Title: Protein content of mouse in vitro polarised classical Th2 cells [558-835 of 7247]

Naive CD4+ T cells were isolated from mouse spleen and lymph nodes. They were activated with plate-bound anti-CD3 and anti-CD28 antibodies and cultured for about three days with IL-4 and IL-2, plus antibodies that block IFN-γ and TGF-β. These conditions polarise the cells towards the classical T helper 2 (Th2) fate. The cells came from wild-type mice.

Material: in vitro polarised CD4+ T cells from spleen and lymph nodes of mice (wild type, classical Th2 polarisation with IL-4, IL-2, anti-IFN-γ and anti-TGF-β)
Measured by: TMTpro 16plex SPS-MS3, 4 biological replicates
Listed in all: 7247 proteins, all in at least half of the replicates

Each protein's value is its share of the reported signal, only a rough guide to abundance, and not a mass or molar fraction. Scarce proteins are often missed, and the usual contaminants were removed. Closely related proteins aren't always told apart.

Nup98 (Nuclear pore complex protein Nup98-Nup96): 400 ppm; Eif2s1 (Eukaryotic translation initiation factor 2 subunit 1): 400 ppm; Lap3 (Cytosol aminopeptidase): 400 ppm; Rpl9 (Large ribosomal subunit protein uL6): 400 ppm; Strap (Serine-threonine kinase receptor-associated protein): 400 ppm; Stmn1 (Stathmin): 400 ppm; Gfm1 (Elongation factor G, mitochondrial): 400 ppm; Erp29 (Endoplasmic reticulum resident protein 29): 400 ppm; Srm (Spermidine synthase): 400 ppm; Set (Protein SET): 400 ppm; Eef1d (Elongation factor 1-delta): 400 ppm; Bax (Apoptosis regulator BAX): 400 ppm; Fmnl1 (Formin-like protein 1): 390 ppm; Nup133 (Nuclear pore complex protein Nup133): 390 ppm; Vdac2 (Non-selective voltage-gated ion channel VDAC2): 390 ppm; Rif1 (Telomere-associated protein RIF1): 390 ppm; Hsd17b12 (Very-long-chain 3-oxoacyl-CoA reductase): 390 ppm; Wdr5 (WD repeat-containing protein 5): 390 ppm; Gpd2 (Glycerol-3-phosphate dehydrogenase, mitochondrial): 390 ppm.
Snrpb/Snrpn (Small nuclear ribonucleoprotein-associated protein B): 390 ppm; Ncapd3 (Condensin-2 complex subunit D3): 390 ppm; Tufm (Elongation factor Tu, mitochondrial): 390 ppm; Psmg2 (Proteasome assembly chaperone 2): 390 ppm; Capn1 (Calpain-1 catalytic subunit): 390 ppm; Csde1 (Cold shock domain-containing protein E1): 390 ppm; Myh10 (Myosin-10): 390 ppm; Sh3bp1 (SH3 domain-binding protein 1): 390 ppm; Arhgef6 (Rho guanine nucleotide exchange factor 6): 390 ppm; Gstt2 (Glutathione S-transferase theta-2): 390 ppm; Idh3a (Isocitrate dehydrogenase [NAD] subunit alpha, mitochondrial): 390 ppm; Pfkl (ATP-dependent 6-phosphofructokinase, liver type): 390 ppm; Zap70 (Tyrosine-protein kinase ZAP-70): 390 ppm; Msh2 (DNA mismatch repair protein Msh2): 390 ppm; Clip1 (CAP-Gly domain-containing linker protein 1): 390 ppm; Gvin1 (Interferon-induced very large GTPase 1): 390 ppm; Uhrf1 (E3 ubiquitin-protein ligase UHRF1): 380 ppm; Prmt1 (Protein arginine N-methyltransferase 1): 380 ppm; Rpl14 (Large ribosomal subunit protein eL14): 380 ppm.
Mogs (Mannosyl-oligosaccharide glucosidase): 380 ppm; Elmo1 (Engulfment and cell motility protein 1): 380 ppm; Rps7 (Small ribosomal subunit protein eS7): 380 ppm; Rars2 (Probable arginine--tRNA ligase, mitochondrial): 380 ppm; Ilf3 (Interleukin enhancer-binding factor 3): 380 ppm; Cyrib (CYFIP-related Rac1 interactor B): 380 ppm; Utp18 (U3 small nucleolar RNA-associated protein 18 homolog): 380 ppm; Ncbp1 (Nuclear cap-binding protein subunit 1): 380 ppm; Mtarc2 (Mitochondrial amidoxime reducing component 2): 380 ppm; Hectd1 (E3 ubiquitin-protein ligase HECTD1): 380 ppm; Bms1 (BMS1 homolog, ribosome assembly protein (Yeast)): 380 ppm; Arhgdib (Rho GDP-dissociation inhibitor 2): 370 ppm; Rangap1 (Ran GTPase-activating protein 1): 370 ppm; Prp4k (Serine/threonine-protein kinase PRP4 homolog): 370 ppm; Rasal3 (RAS protein activator like-3): 370 ppm; Myo1g (Unconventional myosin-Ig): 370 ppm; Slc2a3 (Solute carrier family 2, facilitated glucose transporter member 3): 370 ppm; Usp24 (Ubiquitin carboxyl-terminal hydrolase 24): 370 ppm; Dnm2 (Dynamin-2): 370 ppm.
Ahcy (Adenosylhomocysteinase): 370 ppm; Tmsb10 (Thymosin beta-10): 370 ppm; Prpf40a (Pre-mRNA-processing factor 40 homolog A): 370 ppm; Psma7 (Proteasome subunit alpha type-7): 370 ppm; Nup155 (Nuclear pore complex protein Nup155): 360 ppm; Htt (Huntingtin): 360 ppm; Mlec (Malectin): 360 ppm; Snrpc (U1 small nuclear ribonucleoprotein C): 360 ppm; Pfdn1 (Prefoldin subunit 1): 360 ppm; Kif15 (Kinesin-like protein KIF15): 360 ppm; Got1 (Aspartate aminotransferase, cytoplasmic): 360 ppm; Rpl31 (Large ribosomal subunit protein eL31): 360 ppm; Rad21 (Double-strand-break repair protein rad21 homolog): 360 ppm; Ppid (Peptidyl-prolyl cis-trans isomerase D): 360 ppm; Ass1 (Argininosuccinate synthase): 360 ppm; Eftud2 (116 kDa U5 small nuclear ribonucleoprotein component): 360 ppm; Xpo5 (Exportin-5): 360 ppm; Cstf3 (Cleavage stimulation factor subunit 3): 360 ppm; Eloc (Elongin-C): 360 ppm.
Carm1 (Histone-arginine methyltransferase CARM1): 360 ppm; Tagln2 (Transgelin-2): 360 ppm; Pdcd6ip (Programmed cell death 6-interacting protein): 360 ppm; Eif1a (Eukaryotic translation initiation factor 1A): 360 ppm; Xpnpep1 (Xaa-Pro aminopeptidase 1): 360 ppm; Snx5 (Sorting nexin-5): 360 ppm; Chd7 (Chromodomain-helicase-DNA-binding protein 7): 360 ppm; Rpl13a (Large ribosomal subunit protein uL13): 360 ppm; Rfc1 (Replication factor C subunit 1): 350 ppm; Cars1 (Cysteine--tRNA ligase, cytoplasmic): 350 ppm; Bacc1 (BPTF-associated chromatin complex component 1): 350 ppm; Ncaph (Condensin complex subunit 2): 350 ppm; Utp15 (U3 small nucleolar RNA-associated protein 15 homolog): 350 ppm; Gimap4 (GTPase IMAP family member 4): 350 ppm; Psma6 (Proteasome subunit alpha type-6): 350 ppm; Serpinb9 (Leukocyte elastase inhibitor): 350 ppm; Rpsa (Small ribosomal subunit protein uS2): 350 ppm; Golgb1 (Golgin B1): 350 ppm; Uqcrc2 (Cytochrome b-c1 complex subunit 2, mitochondrial): 350 ppm.
Eif4b (Eukaryotic translation initiation factor 4B): 350 ppm; Hadha (Trifunctional enzyme subunit alpha, mitochondrial): 350 ppm; Ap2a2 (AP-2 complex subunit alpha-2): 350 ppm; Dpp3 (Dipeptidyl peptidase 3): 350 ppm; Anxa5 (Annexin A5): 350 ppm; Cacybp (Calcyclin-binding protein): 350 ppm; Rps6ka3 (Ribosomal protein S6 kinase alpha-3): 350 ppm; Akap9 (A-kinase anchor protein 9): 350 ppm; Ampd2 (AMP deaminase 2): 350 ppm; Sart3 (Spliceosome associated factor 3, U4/U6 recycling protein): 350 ppm; Kars1 (Lysine--tRNA ligase): 350 ppm; Rpl17 (Large ribosomal subunit protein uL22): 350 ppm; Psma4 (Proteasome subunit alpha type-4): 350 ppm; Opa1 (Dynamin-like GTPase OPA1, mitochondrial): 350 ppm; Rpl11 (Large ribosomal subunit protein uL5): 350 ppm; Ap2b1 (AP-2 complex subunit beta): 350 ppm; Mars1 (Methionine--tRNA ligase, cytoplasmic): 340 ppm; Gna13 (Guanine nucleotide-binding protein subunit alpha-13): 340 ppm; Hnrnpdl (Heterogeneous nuclear ribonucleoprotein D-like): 340 ppm.
Tmx2 (Thioredoxin-related transmembrane protein 2): 340 ppm; Stk10 (Serine/threonine-protein kinase 10): 340 ppm; Gart (Trifunctional purine biosynthetic protein adenosine-3): 340 ppm; Mia3 (Transport and Golgi organization protein 1 homolog): 340 ppm; Gmps (GMP synthase [glutamine-hydrolyzing]): 340 ppm; Bin2 (Bridging integrator 2): 340 ppm; Ascc3 (Activating signal cointegrator 1 complex subunit 3): 340 ppm; Rrm2 (Ribonucleoside-diphosphate reductase subunit M2): 340 ppm; Abce1 (ATP-binding cassette sub-family E member 1): 340 ppm; Selenbp1/Selenbp2 (Methanethiol oxidase): 340 ppm; Hint1 (Adenosine 5'-monophosphoramidase HINT1): 340 ppm; Wars1 (Tryptophan--tRNA ligase, cytoplasmic): 340 ppm; Ehd4 (EH domain-containing protein 4): 340 ppm; Mical1 ([F-actin]-monooxygenase MICAL1): 340 ppm; Nrdc (Nardilysin): 340 ppm; Rrp12 (RRP12-like protein): 340 ppm; Safb2 (Scaffold attachment factor B2): 340 ppm; Smarcc2 (SWI/SNF complex subunit SMARCC2): 340 ppm; Dctn1 (Dynactin subunit 1): 340 ppm.
Epb41l2 (Band 4.1-like protein 2): 340 ppm; Xab2 (Pre-mRNA-splicing factor SYF1): 340 ppm; Otub1 (Ubiquitin thioesterase OTUB1): 340 ppm; Psmc1 (26S proteasome regulatory subunit 4): 340 ppm; Pola1 (DNA polymerase alpha catalytic subunit): 340 ppm; Tcerg1 (Transcription elongation regulator 1): 340 ppm; Itgb2 (Integrin beta-2): 340 ppm; Gls (Glutaminase kidney isoform, mitochondrial): 340 ppm; Xpot (Exportin-T): 340 ppm; Srsf5 (Serine/arginine-rich splicing factor 5): 340 ppm; Rpl7a (Large ribosomal subunit protein eL8): 340 ppm; Bcl11b (B-cell lymphoma/leukemia 11B): 340 ppm; Gspt1/Gspt2 (Eukaryotic peptide chain release factor GTP-binding subunit ERF3A): 330 ppm; Nans (N-acetylneuraminate-9-phosphate synthase): 330 ppm; Rbm25 (RNA-binding protein 25): 330 ppm; Idh2 (Isocitrate dehydrogenase [NADP], mitochondrial): 330 ppm; Hmgcs1 (Hydroxymethylglutaryl-CoA synthase, cytoplasmic): 330 ppm; Prpf4 (U4/U6 small nuclear ribonucleoprotein Prp4): 330 ppm; Srpk1 (SRSF protein kinase 1): 330 ppm.
Eps15l1 (Epidermal growth factor receptor substrate 15-like 1): 330 ppm; Ctps2 (CTP synthase 2): 330 ppm; Rps27 (Small ribosomal subunit protein eS27): 330 ppm; Hsd17b10 (3-hydroxyacyl-CoA dehydrogenase type-2): 330 ppm; Skp1 (S-phase kinase-associated protein 1): 330 ppm; Tbl3 (Transducin beta-like protein 3): 330 ppm; Arfgef1 (Brefeldin A-inhibited guanine nucleotide-exchange protein 1): 330 ppm; Ddx42 (ATP-dependent RNA helicase DDX42): 330 ppm; Eif4e (Eukaryotic translation initiation factor 4E): 330 ppm; Rpl24 (Large ribosomal subunit protein eL24): 330 ppm; Hells (Lymphocyte-specific helicase): 330 ppm; Urb1 (Nucleolar pre-ribosomal-associated protein 1): 330 ppm; Ubqln1 (Ubiquilin-1): 330 ppm; Nup153 (Nuclear pore complex protein Nup153): 330 ppm; Ankrd44 (Serine/threonine-protein phosphatase 6 regulatory ankyrin repeat subunit B): 330 ppm; Nudt5 (ADP-sugar pyrophosphatase): 330 ppm; Pnn (Pinin): 330 ppm; Aldh9a1 (4-trimethylaminobutyraldehyde dehydrogenase): 330 ppm; Ddx39b (Spliceosome RNA helicase Ddx39b): 330 ppm.
Lasp1 (LIM and SH3 domain protein 1): 330 ppm; Cwc27 (Spliceosome-associated protein CWC27 homolog): 330 ppm; Ube2v2 (Ubiquitin-conjugating enzyme E2 variant 2): 330 ppm; Arl3 (ADP-ribosylation factor-like protein 3): 320 ppm; Mvp (Major vault protein): 320 ppm; Trrap (Transformation/transcription domain-associated protein): 320 ppm; Mob1a/Mob1b (MOB kinase activator 1A): 320 ppm; Ptpn6 (Tyrosine-protein phosphatase non-receptor type 6): 320 ppm; Btaf1 (B-TFIID TATA-box binding protein associated factor 1): 320 ppm; Myo18a (Unconventional myosin-XVIIIa): 320 ppm; Cox5a (Cytochrome c oxidase subunit 5A, mitochondrial): 320 ppm; Rnh1 (Ribonuclease inhibitor): 320 ppm; Ltn1 (E3 ubiquitin-protein ligase listerin): 320 ppm; Nmt1 (Glycylpeptide N-tetradecanoyltransferase 1): 320 ppm; Sae1 (SUMO-activating enzyme subunit 1): 320 ppm; Hm13 (Signal peptide peptidase): 320 ppm; Clint1 (Clathrin interactor 1): 320 ppm; Slc4a7 (Sodium bicarbonate cotransporter 3): 320 ppm; Gemin5 (Gem-associated protein 5): 320 ppm.
Suclg2 (Succinate--CoA ligase [GDP-forming] subunit beta, mitochondrial): 320 ppm; Usp14 (Ubiquitin carboxyl-terminal hydrolase 14): 320 ppm; Pcbp2 (Poly(rC)-binding protein 2): 320 ppm; Srrm2 (Serine/arginine repetitive matrix protein 2): 320 ppm; Dis3 (Exosome complex exonuclease RRP44): 320 ppm; Kif11 (Kinesin-like protein KIF11): 320 ppm; Kri1 (Protein KRI1 homolog): 320 ppm; Ube2c (Ubiquitin-conjugating enzyme E2 C): 320 ppm; Dnajc7 (DnaJ homolog subfamily C member 7): 320 ppm; Aldoc (Fructose-bisphosphate aldolase C): 320 ppm; Pacs1 (Phosphofurin acidic cluster sorting protein 1): 320 ppm; Rbbp6 (E3 ubiquitin-protein ligase RBBP6): 320 ppm; Gnl2 (Nucleolar GTP-binding protein 2): 320 ppm; Gnb1 (Guanine nucleotide-binding protein G(I)/G(S)/G(T) subunit beta-1): 310 ppm; Raly (RNA-binding protein Raly): 310 ppm; Nudt21 (Cleavage and polyadenylation specificity factor subunit 5): 310 ppm; Tcea1 (Transcription elongation factor A protein 1): 310 ppm; Nucb1 (Nucleobindin-1): 310 ppm; Srp54 (Signal recognition particle subunit SRP54): 310 ppm.
Nfatc2 (Nuclear factor of activated T-cells, cytoplasmic 2): 310 ppm; Rsf1 (Remodeling and spacing factor 1): 310 ppm; Aldh2 (Aldehyde dehydrogenase, mitochondrial): 310 ppm; Ganab (Neutral alpha-glucosidase AB): 310 ppm; Clic1 (Chloride intracellular channel protein 1): 310 ppm; Idh1 (Isocitrate dehydrogenase [NADP] cytoplasmic): 310 ppm; Eif3l (Eukaryotic translation initiation factor 3 subunit L): 310 ppm; Ftsj3 (pre-rRNA 2'-O-ribose RNA methyltransferase FTSJ3): 310 ppm; Arid1a (AT-rich interactive domain-containing protein 1A): 310 ppm; Chd1 (Chromodomain-helicase-DNA-binding protein 1): 310 ppm; Ddx46 (Probable ATP-dependent RNA helicase DDX46): 310 ppm; Il16 (Pro-interleukin-16): 310 ppm; Hprt1 (Hypoxanthine-guanine phosphoribosyltransferase): 310 ppm; Arpc5 (Actin-related protein 2/3 complex subunit 5): 310 ppm; Metap2 (Methionine aminopeptidase 2): 310 ppm; Slc3a2 (Amino acid transporter heavy chain SLC3A2): 310 ppm; Ctnnbl1 (Beta-catenin-like protein 1): 310 ppm; Ints1 (Integrator complex subunit 1): 310 ppm; Dpm1 (Dolichol-phosphate mannosyltransferase subunit 1): 310 ppm.
Zpr1 (Zinc finger protein ZPR1): 310 ppm; Rexo2 (Oligoribonuclease, mitochondrial): 310 ppm; Sp110 (Sp110 nuclear body protein): 310 ppm; Rack1 (Small ribosomal subunit protein RACK1): 310 ppm; Parvg (Gamma-parvin): 310 ppm; Rap1gds1 (Rap1 GTPase-GDP dissociation stimulator 1): 300 ppm; Akr7a2 (Aflatoxin B1 aldehyde reductase member 2): 300 ppm; Pak2 (Serine/threonine-protein kinase PAK 2): 300 ppm; Rps24 (Small ribosomal subunit protein eS24): 300 ppm; Tm9sf3 (Transmembrane 9 superfamily member 3): 300 ppm; Flii (Protein flightless-1 homolog): 300 ppm; Cebpz (CCAAT/enhancer-binding protein zeta): 300 ppm; Lsp1 (Lymphocyte-specific protein 1): 300 ppm; Rps28 (Small ribosomal subunit protein eS28): 300 ppm; Dnajc9 (DnaJ homolog subfamily C member 9): 300 ppm; Itgal (Integrin alpha-L): 300 ppm; Dnajc1 (DnaJ homolog subfamily C member 1): 300 ppm; Pold1 (DNA polymerase delta catalytic subunit): 300 ppm; Bud31 (Protein BUD31 homolog): 300 ppm.
Mta1 (Metastasis-associated protein MTA1): 300 ppm; Nup160 (Nuclear pore complex protein Nup160): 300 ppm; Atxn10 (Ataxin-10): 300 ppm; Pgam1 (Phosphoglycerate mutase 1): 300 ppm; Ccar2 (Cell cycle and apoptosis regulator protein 2): 300 ppm; Serpinb6b (NK13): 300 ppm; Gimap8 (GTPase IMAP family member 8): 300 ppm; Ddx19a (ATP-dependent RNA helicase DDX19A): 300 ppm; Hsd17b4 (Peroxisomal multifunctional enzyme type 2): 300 ppm; Kif4 (Chromosome-associated kinesin KIF4): 300 ppm; Vps4b (Vacuolar protein sorting-associated protein 4B): 300 ppm; Rabggta (Geranylgeranyl transferase type-2 subunit alpha): 300 ppm; Srp68 (Signal recognition particle subunit SRP68): 300 ppm; Psmb3 (Proteasome subunit beta type-3): 300 ppm; Coro7 (Coronin-7): 300 ppm; Dhx36 (ATP-dependent DNA/RNA helicase DHX36): 300 ppm; Rnmt (mRNA cap guanine-N(7) methyltransferase): 300 ppm; Letm1 (Mitochondrial proton/calcium exchanger protein): 300 ppm; Ubr5 (E3 ubiquitin-protein ligase UBR5): 300 ppm.
Xrn1 (5'-3' exoribonuclease 1): 300 ppm; Usp15 (Ubiquitin carboxyl-terminal hydrolase 15): 300 ppm; Pi4ka (Phosphatidylinositol 4-kinase alpha): 300 ppm; Calm3/Calm2/Calm1 (Calmodulin-3): 300 ppm; Mif (Macrophage migration inhibitory factor): 300 ppm; H2az2/H2az1 (Histone H2A.V): 290 ppm; Ptbp1 (Polypyrimidine tract-binding protein 1): 290 ppm; Arhgap45 (Rho GTPase-activating protein 45): 290 ppm; Xrcc6 (X-ray repair cross-complementing protein 6): 290 ppm; Dnajc13 (DnaJ heat shock protein family (Hsp40) member C13): 290 ppm; Dnaja1 (DnaJ homolog subfamily A member 1): 290 ppm; Thoc2 (THO complex subunit 2): 290 ppm.